**Expressed protein (LOC_Os11g13750), Oryza sativa**

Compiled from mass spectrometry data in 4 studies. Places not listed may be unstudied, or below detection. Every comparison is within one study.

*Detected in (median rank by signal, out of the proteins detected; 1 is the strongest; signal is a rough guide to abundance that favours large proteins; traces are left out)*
- leaf [rank 580 of 2900 (3 studies, 310 to 2800)]
- shoot (Oryza sativa with Rhizoctonia solani) [rank 760 of 4300 (1 study)]
- shoot [rank 810 of 4300 (1 study)]
- leaf (Oryza sativa with Magnaporthe oryzae) [rank 1100 of 2300 (1 study)]

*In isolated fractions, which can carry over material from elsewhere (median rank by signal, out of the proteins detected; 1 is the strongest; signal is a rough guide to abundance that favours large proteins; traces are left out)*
- shoot, extracellular vesicles [rank 710 of 3900 (1 study)]
- shoot, extracellular vesicles (Oryza sativa with Rhizoctonia solani) [rank 750 of 3300 (1 study)]